Homo sapiens DSEL – Dermatan-sulfate epimerase-like protein

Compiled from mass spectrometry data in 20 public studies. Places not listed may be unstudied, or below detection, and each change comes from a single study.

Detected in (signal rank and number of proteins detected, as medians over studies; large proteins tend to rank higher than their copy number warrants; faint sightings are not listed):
- MRC-5 cells (Homo sapiens with Simian adenovirus Y25 with Severe acute respiratory syndrome coronavirus 2) | rank 3000 of 5900 (1 study)
- dermal fibroblasts | rank 3100 of 6400 (3 studies, 2000 to 4600)
- MRC-5 cells | rank 3200 of 5900 (1 study)
- mesangial cells | rank 3800 of 6800 (1 study)
- foreskin fibroblasts | rank 4000 of 7200 (1 study)
- TIG-3 cells | rank 4100 of 6700 (1 study)
- 1BR3-hTERT cells | rank 4400 of 7400 (1 study)
- IMR-90 cells | rank 5100 of 7500 (1 study)
- LNCaP cells | rank 6100 of 8800 (1 study)

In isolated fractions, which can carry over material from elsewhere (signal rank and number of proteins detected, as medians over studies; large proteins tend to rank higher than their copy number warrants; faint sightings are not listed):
- fibroblasts, organelles | rank 1900 of 6700 (1 study)

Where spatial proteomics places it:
- Golgi apparatus | MRC-5 cells
- golgi apparatus | SGBS adipocytes

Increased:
- human 1BR3-hTERT immortalized fibroblasts; 6 Gy irradiation (48 h) vs untreated, in PBRM1 knockout cells: 1.6-fold (n=2)
- human 22Rv1 prostate cancer cells vs human RWPE-1 benign prostate epithelial cells; 22Rv1 prostate cancer cells vs benign RWPE-1 cells, both in MEM: quantified only in 22Rv1 (n=3)
- human HMC3 microglial cells; Torin2 (24 h) vs DMSO: 1.6-fold (n=3)
- human LNCaP prostate cancer cells vs human RWPE-1 benign prostate epithelial cells; LNCaP prostate cancer cells vs benign RWPE-1 cells, both in MEM: quantified only in LNCaP (n=3)
- human PC3 prostate cancer cells vs human RWPE-1 benign prostate epithelial cells; PC3 prostate cancer cells vs benign RWPE-1 cells, both in MEM: quantified only in PC3 (n=3)
- human ReNcell neural stem cells differentiated into neurons; day 18 vs day 0 of neuronal induction, 3D culture: 1.6-fold (n=2)

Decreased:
- human Calu-3 lung adenocarcinoma cells; ancestral SARS-CoV-2 (3 days) vs UV-inactivated ancestral virus: 1.3-fold (n=3)
- human Calu-3 lung adenocarcinoma cells; ancestral SARS-CoV-2 (3 days) vs not infected: 1.3-fold (n=3)
- human Calu-3 lung adenocarcinoma cells; alpha variant SARS-CoV-2 (3 days) vs not infected: 1.3-fold (n=3)
- proliferative early-passage human IMR90 lung fibroblasts; serum starvation (0.01% FBS, 1 day) vs complete medium: 2-fold (n=3)
- proliferative early-passage human IMR90 lung fibroblasts; hydrogen peroxide (2 h, lysed 24 h later) vs untreated: 1.6-fold (n=3)
- human induced pluripotent stem cells 201B7 vs human dermal fibroblasts HDF1388 in culture; iPSC 201B7 vs parental dermal fibroblasts: quantified only in Fibroblasts (n=3)
- immortalized human KM155C25 skeletal muscle satellite cells; differentiation day 4 (96 h) vs proliferating myoblasts (day -1): 1.3-fold (n=3)
- human LNCaP cells grown in charcoal-stripped serum medium; 10 nM R1881 vs ethanol vehicle: 3.8-fold (n=3)
- human LNCaP cells; compound T (48 h) vs DMSO: 1.6-fold (n=3)
- human NCI-H1944 lung adenocarcinoma cells; IFN-γ (48 h) vs no IFN-γ, both with negative control siRNA: 1.4-fold (n=3)
- human PC3 cells; compound T (48 h) vs DMSO: 1.6-fold (n=3)
- in vitro differentiated human SGBS adipocytes; 10 µM TBBPA vs DMSO (8 days): quantified only in DMSO 8 days (n=4)